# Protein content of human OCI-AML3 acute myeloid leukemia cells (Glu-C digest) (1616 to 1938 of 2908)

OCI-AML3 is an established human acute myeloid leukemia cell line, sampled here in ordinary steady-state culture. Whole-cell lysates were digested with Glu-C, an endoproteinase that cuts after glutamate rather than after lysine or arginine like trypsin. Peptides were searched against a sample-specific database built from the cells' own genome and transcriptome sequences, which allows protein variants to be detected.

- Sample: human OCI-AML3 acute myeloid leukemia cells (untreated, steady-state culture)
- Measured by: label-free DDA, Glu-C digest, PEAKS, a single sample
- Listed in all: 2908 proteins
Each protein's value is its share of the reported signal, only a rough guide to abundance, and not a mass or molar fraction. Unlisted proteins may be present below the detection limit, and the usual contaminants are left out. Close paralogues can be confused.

- Mgu – Uroporphyrinogen-III synthase; 33 ppm
- SCAF8 – SR-related and CTD-associated factor 8; 33 ppm
- TSFM – Elongation factor Ts, mitochondrial; 33 ppm
- KPNA6 – Importin subunit alpha-7; 33 ppm
- SEC24D – Protein transport protein Sec24D; 33 ppm
- ANKFY1 – Rabankyrin-5; 33 ppm
- DDX55 – ATP-dependent RNA helicase DDX55; 33 ppm
- MAPKAPK3 – MAP kinase-activated protein kinase 3; 33 ppm
- ZC3H7A – Zinc finger CCCH domain-containing protein 7A; 33 ppm
- KTI12 – Protein KTI12 homolog; 32 ppm
- ZBTB21 – Zinc finger and BTB domain-containing protein 21; 32 ppm
- MYD88 – Myeloid differentiation primary response protein MyD88; 32 ppm
- GPATCH8 – G patch domain-containing protein 8; 32 ppm
- RPL7L1 – Ribosomal protein uL30-like; 32 ppm
- STAT6 – Signal transducer and activator of transcription 6; 32 ppm
- TADA3 – Transcriptional adapter 3; 32 ppm
- PTPN23 – Tyrosine-protein phosphatase non-receptor type 23; 32 ppm
- ZYX – Zyxin; 32 ppm
- FDXR – NADPH:adrenodoxin oxidoreductase, mitochondrial; 32 ppm
- VCPIP1 – Deubiquitinating protein VCPIP1; 32 ppm
- WDR36 – WD repeat-containing protein 36; 32 ppm
- GTF2E1 – General transcription factor IIE subunit 1; 32 ppm
- YTHDF3 – YTH domain-containing family protein 3; 32 ppm
- RNF2 – E3 ubiquitin-protein ligase RING2; 32 ppm
- BAZ1A – Bromodomain adjacent to zinc finger domain protein 1A; 32 ppm
- HDAC2 – Histone deacetylase 2; 32 ppm
- NUMA1 – Nuclear mitotic apparatus protein 1; 32 ppm
- GGA1 – ADP-ribosylation factor-binding protein GGA1; 32 ppm
- APMAP – Adipocyte plasma membrane-associated protein; 31 ppm
- EXOSC9 – Exosome complex component RRP45; 31 ppm
- MRPL13 – Large ribosomal subunit protein uL13m; 31 ppm
- PIN1 – Peptidyl-prolyl cis-trans isomerase NIMA-interacting 1; 31 ppm
- UBE2V1 – Ubiquitin-conjugating enzyme E2 variant 1; 31 ppm
- IPO4 – Importin-4; 31 ppm
- GLRX5 – Glutaredoxin-related protein 5, mitochondrial; 31 ppm
- STX12 – Syntaxin-12; 31 ppm
- MGMT – Methylated-DNA--protein-cysteine methyltransferase; 31 ppm
- CAT – Catalase; 31 ppm
- STK24 – Serine/threonine-protein kinase 24; 31 ppm
- BNIP2 – BCL2/adenovirus E1B 19 kDa protein-interacting protein 2; 31 ppm
- VPS25 – Vacuolar protein-sorting-associated protein 25; 31 ppm
- SACM1L – Phosphatidylinositol-3-phosphatase SAC1; 31 ppm
- CCDC9 – Coiled-coil domain-containing protein 9; 31 ppm
- HDHD5 – Haloacid dehalogenase-like hydrolase domain-containing 5; 31 ppm
- SCAF11 – Protein SCAF11; 31 ppm
- WDR37 – WD repeat-containing protein 37; 31 ppm
- GSK3A – Glycogen synthase kinase-3 alpha; 31 ppm
- BAG2 – BAG family molecular chaperone regulator 2; 31 ppm
- PLEKHO2 – Pleckstrin homology domain-containing family O member 2; 31 ppm
- SUPV3L1 – ATP-dependent RNA helicase SUPV3L1, mitochondrial; 31 ppm
- XPO7 – Exportin-7; 31 ppm
- PDCD10 – Programmed cell death protein 10; 31 ppm
- SON – Protein SON; 31 ppm
- DTX3L – E3 ubiquitin-protein ligase DTX3L; 31 ppm
- NDUFA8 – NADH dehydrogenase [ubiquinone] 1 alpha subcomplex subunit 8; 31 ppm
- RBBP6 – E3 ubiquitin-protein ligase RBBP6; 31 ppm
- RBM22 – Pre-mRNA-splicing factor RBM22; 31 ppm
- BIRC6 – Dual E2 ubiquitin-conjugating enzyme/E3 ubiquitin-protein ligase BIRC6; 31 ppm
- SAMM50 – Sorting and assembly machinery component 50 homolog; 30 ppm
- NMT1 – Glycylpeptide N-tetradecanoyltransferase 1; 30 ppm
- ZNF592 – Zinc finger protein 592; 30 ppm
- PPP4R3A – Serine/threonine-protein phosphatase 4 regulatory subunit 3A; 30 ppm
- KDM3B – Lysine-specific demethylase 3B; 30 ppm
- HAUS5 – HAUS augmin-like complex subunit 5; 30 ppm
- NELFE – Negative elongation factor E; 30 ppm
- LRWD1 – Leucine-rich repeat and WD repeat-containing protein 1; 30 ppm
- BRD8 – Bromodomain-containing protein 8; 30 ppm
- BAG1 – BAG family molecular chaperone regulator 1; 30 ppm
- PATL1 – Protein PAT1 homolog 1; 30 ppm
- RNASE1 – Ribonuclease pancreatic; 30 ppm
- CLIP2 – CAP-Gly domain-containing linker protein 2; 30 ppm
- PNP – Purine nucleoside phosphorylase; 30 ppm
- GPT2 – Alanine aminotransferase 2; 30 ppm
- SURF6 – Surfeit locus protein 6; 30 ppm
- EIF4A2 – Eukaryotic initiation factor 4A-II; 30 ppm
- MECP2 – Methyl-CpG-binding protein 2; 30 ppm
- SPTBN1 – Spectrin beta chain, non-erythrocytic 1; 30 ppm
- AARS2 – Alanine--tRNA ligase, mitochondrial; 30 ppm
- ALYREF – THO complex subunit 4; 30 ppm
- TSC22D4 – TSC22 domain family protein 4; 30 ppm
- ZNF281 – Zinc finger protein 281; 30 ppm
- SFSWAP – Splicing factor, suppressor of white-apricot homolog; 30 ppm
- ITSN1 – Intersectin-1; 30 ppm
- MSRB2 – Methionine-R-sulfoxide reductase B2, mitochondrial; 30 ppm
- HDDC2 – 5'-deoxynucleotidase HDDC2; 29 ppm
- CUSTOS – Protein CUSTOS; 29 ppm
- DIMT1 – Dimethyladenosine transferase; 29 ppm
- CRYZ – Quinone oxidoreductase; 29 ppm
- PPP4R2 – Serine/threonine-protein phosphatase 4 regulatory subunit 2; 29 ppm
- CREBBP – CREB-binding protein; 29 ppm
- TARDBP – TAR DNA-binding protein 43; 29 ppm
- DNTTIP1 – Deoxynucleotidyltransferase terminal-interacting protein 1; 29 ppm
- VPS26B – Vacuolar protein sorting-associated protein 26B; 29 ppm
- IMMT – MICOS complex subunit MIC60; 29 ppm
- STOM – Stomatin; 29 ppm
- PPIP5K2 – Inositol hexakisphosphate and diphosphoinositol-pentakisphosphate kinase 2; 29 ppm
- CTSB – Cathepsin B; 29 ppm
- ZNF148 – Zinc finger protein 148; 29 ppm
- SEC62 – Translocation protein SEC62; 29 ppm
- UBE2K – Ubiquitin-conjugating enzyme E2 K; 29 ppm
- PHC2 – Polyhomeotic-like protein 2; 29 ppm
- COPS8 – COP9 signalosome complex subunit 8; 29 ppm
- RPAP3 – RNA polymerase II-associated protein 3; 29 ppm
- PGM1 – Phosphoglucomutase-1; 29 ppm
- ZDHHC5 – Palmitoyltransferase ZDHHC5; 29 ppm
- GUK1 – Guanylate kinase; 29 ppm
- TRIM27 – Zinc finger protein RFP; 29 ppm
- NRDC – Nardilysin; 29 ppm
- ISCU – Iron-sulfur cluster assembly enzyme ISCU; 29 ppm
- LARP1 – La-related protein 1; 28 ppm
- RHOC – Rho-related GTP-binding protein RhoC; 28 ppm
- VMP1 – Vacuole membrane protein 1; 28 ppm
- EHMT1 – Histone-lysine N-methyltransferase EHMT1; 28 ppm
- SEPHS2 – Selenide, water dikinase 2; 28 ppm
- PLCB3 – 1-phosphatidylinositol 4,5-bisphosphate phosphodiesterase beta-3; 28 ppm
- ARMT1 – Damage-control phosphatase ARMT1; 28 ppm
- GTF2F2 – General transcription factor IIF subunit 2; 28 ppm
- CD2AP – CD2-associated protein; 28 ppm
- GPD1L – Glycerol-3-phosphate dehydrogenase 1-like protein; 28 ppm
- IFT27 – Intraflagellar transport protein 27 homolog; 28 ppm
- ZNHIT2 – Zinc finger HIT domain-containing protein 2; 28 ppm
- ERCC2 – General transcription and DNA repair factor IIH helicase subunit XPD; 28 ppm
- SDF2 – Stromal cell-derived factor 2; 28 ppm
- POLR2J – DNA-directed RNA polymerase II subunit RPB11-a; 28 ppm
- GALM – Galactose mutarotase; 28 ppm
- CDA – Cytidine deaminase; 28 ppm
- MRPS35 – Small ribosomal subunit protein mS35; 28 ppm
- RNASEH2C – Ribonuclease H2 subunit C; 28 ppm
- NUP88 – Nuclear pore complex protein Nup88; 28 ppm
- PCF11 – Pre-mRNA cleavage complex 2 protein Pcf11; 28 ppm
- CCDC134 – Coiled-coil domain-containing protein 134; 28 ppm
- TST – Thiosulfate sulfurtransferase; 28 ppm
- INTS3 – Integrator complex subunit 3; 28 ppm
- ANKRD17 – Ankyrin repeat domain-containing protein 17; 28 ppm
- CHTF18 – Chromosome transmission fidelity protein 18 homolog; 28 ppm
- MRPL14 – Large ribosomal subunit protein uL14m; 28 ppm
- GTF3C3 – General transcription factor 3C polypeptide 3; 27 ppm
- BCL7C – B-cell CLL/lymphoma 7 protein family member C; 27 ppm
- SLC29A1 – Equilibrative nucleoside transporter 1; 27 ppm
- RAP1A – Ras-related protein Rap-1A; 27 ppm
- PCNP – PEST proteolytic signal-containing nuclear protein; 27 ppm
- ERI1 – 3'-5' exoribonuclease 1; 27 ppm
- CUL1 – Cullin-1; 27 ppm
- SMARCD2 – SWI/SNF-related matrix-associated actin-dependent regulator of chromatin subfamily D member 2; 27 ppm
- ADNP2 – Activity-dependent neuroprotector homeobox protein 2; 27 ppm
- TREX1 – Three-prime repair exonuclease 1; 27 ppm
- CPSF2 – Cleavage and polyadenylation specificity factor subunit 2; 27 ppm
- REPS1 – RalBP1-associated Eps domain-containing protein 1; 27 ppm
- AFG2A – ATPase family gene 2 protein homolog A; 27 ppm
- GGT1 – Glutathione hydrolase 1 proenzyme; 27 ppm
- POLA1 – DNA polymerase alpha catalytic subunit; 27 ppm
- RAB44 – Ras-related protein Rab-44; 27 ppm
- SDAD1 – Protein SDA1 homolog; 27 ppm
- MRPL46 – Large ribosomal subunit protein mL46; 27 ppm
- LRSAM1 – E3 ubiquitin-protein ligase LRSAM1; 27 ppm
- FAM91A1 – Protein FAM91A1; 27 ppm
- OSBP – Oxysterol-binding protein 1; 27 ppm
- CARHSP1 – Calcium-regulated heat-stable protein 1; 27 ppm
- VTI1A – Vesicle transport through interaction with t-SNAREs homolog 1A; 27 ppm
- PCYT2 – Ethanolamine-phosphate cytidylyltransferase; 27 ppm
- FANCG – Fanconi anemia group G protein; 26 ppm
- LEMD2 – LEM domain-containing protein 2; 26 ppm
- NAE1 – NEDD8-activating enzyme E1 regulatory subunit; 26 ppm
- ZNF512B – Zinc finger protein 512B; 26 ppm
- RAB5B – Ras-related protein Rab-5B; 26 ppm
- NOL11 – Nucleolar protein 11; 26 ppm
- WDR74 – WD repeat-containing protein 74; 26 ppm
- UTRN – Utrophin; 26 ppm
- MSRA – Mitochondrial peptide methionine sulfoxide reductase; 26 ppm
- CCDC88A – Girdin; 26 ppm
- PRKCB – Protein kinase C beta type; 26 ppm
- SKIC8 – Superkiller complex protein 8; 26 ppm
- TAF4 – Transcription initiation factor TFIID subunit 4; 26 ppm
- TRIM14 – Tripartite motif-containing protein 14; 26 ppm
- SMAD4 – Mothers against decapentaplegic homolog 4; 26 ppm
- BLVRA – Biliverdin reductase A; 26 ppm
- CSNK2B – Casein kinase II subunit beta; 26 ppm
- INTS5 – Integrator complex subunit 5; 26 ppm
- CDC123 – Translation initiation factor eIF2 assembly protein; 26 ppm
- ESD – S-formylglutathione hydrolase; 26 ppm
- AMPD2 – AMP deaminase 2; 26 ppm
- ECPAS – Proteasome adapter and scaffold protein ECM29; 26 ppm
- LRRC8C – Volume-regulated anion channel subunit LRRC8C; 26 ppm
- PBXIP1 – Pre-B-cell leukemia transcription factor-interacting protein 1; 26 ppm
- PPP1R18 – Phostensin; 26 ppm
- ZMYM2 – Zinc finger MYM-type protein 2; 26 ppm
- QTRT2 – Queuine tRNA-ribosyltransferase accessory subunit 2; 26 ppm
- TBCEL – Tubulin-specific chaperone cofactor E-like protein; 26 ppm
- UBFD1 – Ubiquitin domain-containing protein UBFD1; 26 ppm
- DDX47 – Probable ATP-dependent RNA helicase DDX47; 26 ppm
- HELLS – Lymphoid-specific helicase; 26 ppm
- MAD1L1 – Mitotic spindle assembly checkpoint protein MAD1; 25 ppm
- TARBP1 – tRNA (guanosine(18)-2'-O)-methyltransferase TARBP1; 25 ppm
- EMC8 – ER membrane protein complex subunit 8; 25 ppm
- NCSTN – Nicastrin; 25 ppm
- BCAS2 – Pre-mRNA-splicing factor SPF27; 25 ppm
- DCPS – m7GpppX diphosphatase; 25 ppm
- SUGP1 – SURP and G-patch domain-containing protein 1; 25 ppm
- TXNRD2 – Thioredoxin reductase 2, mitochondrial; 25 ppm
- CADM1 – Cell adhesion molecule 1; 25 ppm
- MIDEAS – Mitotic deacetylase-associated SANT domain protein; 25 ppm
- OARD1 – ADP-ribose glycohydrolase OARD1; 25 ppm
- NGLY1 – Peptide-N(4)-(N-acetyl-beta-glucosaminyl)asparagine amidase; 25 ppm
- STX18 – Syntaxin-18; 25 ppm
- NAMPT – Nicotinamide phosphoribosyltransferase; 25 ppm
- THEM6 – Protein THEM6; 25 ppm
- STRN – Striatin; 25 ppm
- LAMP2 – Lysosome-associated membrane glycoprotein 2; 25 ppm
- SPAG7 – Sperm-associated antigen 7; 25 ppm
- CWC27 – Spliceosome-associated protein CWC27 homolog; 25 ppm
- NEK7 – Serine/threonine-protein kinase Nek7; 25 ppm
- PRRC2A – Protein PRRC2A; 25 ppm
- EEF1E1 – Eukaryotic translation elongation factor 1 epsilon-1; 25 ppm
- AP1B1 – AP-1 complex subunit beta-1; 25 ppm
- TSSC4 – U5 small nuclear ribonucleoprotein TSSC4; 25 ppm
- TMED8 – Protein TMED8; 25 ppm
- ZNF787 – Zinc finger protein 787; 25 ppm
- IVD – Isovaleryl-CoA dehydrogenase, mitochondrial; 25 ppm
- POGZ – Pogo transposable element with ZNF domain; 25 ppm
- CENPC – Centromere protein C; 24 ppm
- KYAT3 – Kynurenine--oxoglutarate transaminase 3; 24 ppm
- NDUFB4 – NADH dehydrogenase [ubiquinone] 1 beta subcomplex subunit 4; 24 ppm
- NCOR2 – Nuclear receptor corepressor 2; 24 ppm
- ADAM17 – Disintegrin and metalloproteinase domain-containing protein 17; 24 ppm
- RAD51 – DNA repair protein RAD51 homolog 1; 24 ppm
- DNAJC5 – DnaJ homolog subfamily C member 5; 24 ppm
- PFKM – ATP-dependent 6-phosphofructokinase, muscle type; 24 ppm
- DMXL2 – DmX-like protein 2; 24 ppm
- VPS37B – Vacuolar protein sorting-associated protein 37B; 24 ppm
- JUND – Transcription factor JunD; 24 ppm
- VPS18 – Vacuolar protein sorting-associated protein 18 homolog; 24 ppm
- BCL10 – B-cell lymphoma/leukemia 10; 24 ppm
- IDE – Insulin-degrading enzyme; 24 ppm
- GTSF1 – Gametocyte-specific factor 1; 24 ppm
- PNPT1 – Polyribonucleotide nucleotidyltransferase 1, mitochondrial; 24 ppm
- CWF19L1 – CWF19-like protein 1; 24 ppm
- NOL10 – Nucleolar protein 10; 24 ppm
- DNPEP – Aspartyl aminopeptidase; 24 ppm
- UROD – Uroporphyrinogen decarboxylase; 24 ppm
- ANKHD1 – Ankyrin repeat and KH domain-containing protein 1; 24 ppm
- NDRG2 – Protein NDRG2; 24 ppm
- TBCA – Tubulin-specific chaperone A; 23 ppm
- INTS6 – Integrator complex subunit 6; 23 ppm
- SGF29 – SAGA-associated factor 29; 23 ppm
- BLOC1S1 – Biogenesis of lysosome-related organelles complex 1 subunit 1; 23 ppm
- LUZP1 – Leucine zipper protein 1; 23 ppm
- FSAF1 – 40S small subunit processome assembly factor 1; 23 ppm
- NCF4 – Neutrophil cytosol factor 4; 23 ppm
- KDM5C – Lysine-specific demethylase 5C; 23 ppm
- HDHD2 – Haloacid dehalogenase-like hydrolase domain-containing protein 2; 23 ppm
- METTL5 – rRNA N(6)-adenosine-methyltransferase METTL5; 23 ppm
- GPAA1 – GPI-anchor transamidase component GPAA1; 23 ppm
- EXOSC4 – Exosome complex component RRP41; 23 ppm
- DNAH8 – Dynein axonemal heavy chain 8; 23 ppm
- PTPRJ – Receptor-type tyrosine-protein phosphatase eta; 23 ppm
- NDUFB5 – NADH dehydrogenase [ubiquinone] 1 beta subcomplex subunit 5, mitochondrial; 23 ppm
- TBCE – Tubulin-specific chaperone E; 23 ppm
- RCN2 – Reticulocalbin-2; 23 ppm
- PARP14 – Protein mono-ADP-ribosyltransferase PARP14; 23 ppm
- FNBP4 – Formin-binding protein 4; 23 ppm
- ATXN2 – Ataxin-2; 23 ppm
- LARP4 – La-related protein 4; 23 ppm
- NIPA2 – Magnesium transporter NIPA2; 22 ppm
- PRCC – Proline-rich protein PRCC; 22 ppm
- C1D – Nuclear nucleic acid-binding protein C1D; 22 ppm
- TRIM24 – Transcription intermediary factor 1-alpha; 22 ppm
- SDSL – Serine dehydratase-like; 22 ppm
- RIOK1 – Serine/threonine-protein kinase RIO1; 22 ppm
- IPO11 – Importin-11; 22 ppm
- ALAD – Delta-aminolevulinic acid dehydratase; 22 ppm
- NELFCD – Negative elongation factor C/D; 22 ppm
- HEXB – Beta-hexosaminidase subunit beta; 22 ppm
- SAFB – Scaffold attachment factor B1; 22 ppm
- NSD2 – Histone-lysine N-methyltransferase NSD2; 22 ppm
- PC – Pyruvate carboxylase, mitochondrial; 22 ppm
- LSM8 – U6 snRNA-associated Sm-like protein LSm8; 22 ppm
- PIK3CD – Phosphatidylinositol 4,5-bisphosphate 3-kinase catalytic subunit delta isoform; 22 ppm
- CCDC18 – Coiled-coil domain-containing protein 18; 22 ppm
- GPATCH4 – G patch domain-containing protein 4; 22 ppm
- SLC38A10 – Solute carrier family 38 member 10; 22 ppm
- ARAP1 – Arf-GAP with Rho-GAP domain, ANK repeat and PH domain-containing protein 1; 22 ppm
- TSG101 – Tumor susceptibility gene 101 protein; 22 ppm
- LNPEP – Leucyl-cystinyl aminopeptidase; 22 ppm
- HECTD3 – E3 ubiquitin-protein ligase HECTD3; 22 ppm
- ZCCHC8 – Zinc finger CCHC domain-containing protein 8; 22 ppm
- COPS6 – COP9 signalosome complex subunit 6; 22 ppm
- PURA – Transcriptional activator protein Pur-alpha; 22 ppm
- COG5 – Conserved oligomeric Golgi complex subunit 5; 22 ppm
- AAMDC – Mth938 domain-containing protein; 22 ppm
- MRPS31 – Small ribosomal subunit protein mS31; 22 ppm
- MRPS16 – Small ribosomal subunit protein bS16m; 22 ppm
- HTT – Huntingtin; 22 ppm
- MTX2 – Metaxin-2; 21 ppm
- CCM2 – Cerebral cavernous malformations 2 protein; 21 ppm
- TMEM179B – Transmembrane protein 179B; 21 ppm
- GAK – Cyclin-G-associated kinase; 21 ppm
- PSMB2 – Proteasome subunit beta type-2; 21 ppm
- POLB – DNA polymerase beta; 21 ppm
- CCDC25 – Coiled-coil domain-containing protein 25; 21 ppm
- NBEAL2 – Neurobeachin-like protein 2; 21 ppm
- KIFBP – KIF-binding protein; 21 ppm
- TUBB – Tubulin beta chain; 21 ppm
- ATAD3B – ATPase family AAA domain-containing protein 3B; 21 ppm
- GIGYF2 – GRB10-interacting GYF protein 2; 21 ppm
- NOL9 – Polynucleotide 5'-hydroxyl-kinase NOL9; 21 ppm
- MYCBP – c-Myc-binding protein; 21 ppm
- PPFIA1 – Liprin-alpha-1; 21 ppm
- CHTOP – Chromatin target of PRMT1 protein; 21 ppm
- POR – NADPH--cytochrome P450 reductase; 21 ppm
- NUP43 – Nucleoporin Nup43; 21 ppm
- GNL1 – Guanine nucleotide-binding protein-like 1; 21 ppm
- SEC24B – Protein transport protein Sec24B; 21 ppm
- KLC4 – Kinesin light chain 4; 21 ppm
- GSTO1 – Glutathione S-transferase omega-1; 21 ppm
- FOXP4 – Forkhead box protein P4; 21 ppm
- MOB3A – MOB kinase activator 3A; 21 ppm
- ELP1 – Elongator complex protein 1; 20 ppm
- SUPT6H – Transcription elongation factor SPT6; 20 ppm
- RAB18 – Ras-related protein Rab-18; 20 ppm
- PSMG1 – Proteasome assembly chaperone 1; 20 ppm
- PMVK – Phosphomevalonate kinase; 20 ppm
- RBMX – RNA-binding motif protein, X chromosome; 20 ppm
- MGME1 – Mitochondrial genome maintenance exonuclease 1; 20 ppm